## PC 17:1_18:1

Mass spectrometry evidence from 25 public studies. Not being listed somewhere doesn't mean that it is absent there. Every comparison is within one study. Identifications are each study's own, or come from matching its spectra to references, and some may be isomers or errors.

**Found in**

  MIA PaCa-2 cells (Homo sapiens)	3 studies
  ear skin (Mus musculus)	2 studies
  basal ganglia (Mus musculus)	2 studies
  cerebellum (Mus musculus)	2 studies
  cerebral cortex (Mus musculus)	2 studies
  hippocampus (Mus musculus)	2 studies
  hypothalamus (Mus musculus)	2 studies
  medulla (Mus musculus)	2 studies
  midbrain (Mus musculus)	2 studies
  olfactory bulb (Mus musculus)	2 studies
  pons (Mus musculus)	2 studies
  thalamus (Mus musculus)	2 studies
  right ventricle (Ovis aries)	2 studies
  1771 cells (Canis lupus familiaris)	1 study
  17CM98 cells (Canis lupus familiaris)	1 study
  Abram cells (Canis lupus familiaris)	1 study
  Angus cells (Canis lupus familiaris)	1 study
  Bliley cells (Canis lupus familiaris)	1 study
  C2 cells (Canis lupus familiaris)	1 study
  CML10C2 cells (Canis lupus familiaris)	1 study
  CML6M cells (Canis lupus familiaris)	1 study
  CMT12 cells (Canis lupus familiaris)	1 study
  CMT27 cells (Canis lupus familiaris)	1 study
  CTAC cells (Canis lupus familiaris)	1 study
  Cindy-HSA cells (Canis lupus familiaris)	1 study
  D17 cells (Canis lupus familiaris)	1 study
  DH82 cells (Canis lupus familiaris)	1 study
  Den-HSA cells (Canis lupus familiaris)	1 study
  Gracie cells (Canis lupus familiaris)	1 study
  HMPOS cells (Canis lupus familiaris)	1 study
  Jones cells (Canis lupus familiaris)	1 study
  Kinsey cells (Canis lupus familiaris)	1 study
  McKinley cells (Canis lupus familiaris)	1 study
  Moresco cells (Canis lupus familiaris)	1 study
  Nike cells (Canis lupus familiaris)	1 study
  OS24 cells (Canis lupus familiaris)	1 study
  OSA8 cells (Canis lupus familiaris)	1 study
  PARKS cells (Canis lupus familiaris)	1 study
  SB cells (Canis lupus familiaris)	1 study
  STSA-1 cells (Canis lupus familiaris)	1 study
  Tyler1 cells (Canis lupus familiaris)	1 study
  Tyler2 cells (Canis lupus familiaris)	1 study
  Yamane cells (Canis lupus familiaris)	1 study
  HEK293 cells (Homo sapiens)	1 study
  tongue (Homo sapiens)	1 study
  dedifferentiated liposarcoma cells (Homo sapiens)	1 study
  superior frontal grey matter (Homo sapiens)	1 study
  superior frontal white matter (Homo sapiens)	1 study
  superior parietal grey matter (Homo sapiens)	1 study
  superior parietal white matter (Homo sapiens)	1 study
  A375 cells (Homo sapiens)	1 study
  HCT116 spheroids (Homo sapiens)	1 study
  HT-29 spheroids (Homo sapiens)	1 study
  aortic valve (Homo sapiens)	1 study
  U2OS cells (Homo sapiens)	1 study
  PANC-1 cells (Homo sapiens)	1 study
  Hep3B cells (Homo sapiens)	1 study
  RCC4 cells (Homo sapiens)	1 study
  C2C12 cells (Mus musculus)	1 study
  eye (Mus musculus)	1 study
  skeletal muscle (Mus musculus)	1 study
  liver (Mus musculus)	1 study
  CD8+ T cells (Mus musculus)	1 study
  cultured cells (Mycoplasma mycoides)	1 study
  optic tectum (Xenopus laevis)	1 study

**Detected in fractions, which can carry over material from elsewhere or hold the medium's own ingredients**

  skeletal muscle, mitochondria (Mus musculus)	1 study
  blood plasma, lipoprotein fractions (Mus musculus)	1 study

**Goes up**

  skeletal muscle of 8-10 week old male C57BL/6J mice | Fads2 knockout vs wild type | 1.6x (n=3)

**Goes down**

  activated OT-I CD8+ T cells from mice expanded in culture | phosphoethanolamine (3 days) vs control medium | 1.7x (n=5)
  activated OT-I CD8+ T cells from mice expanded in culture | phosphoethanolamine (5 days) vs control medium | 1.6x (n=5)
  ear skin of mice at 10 weeks of age | Spade vs wild type at 10 weeks | 1.8x (n=3)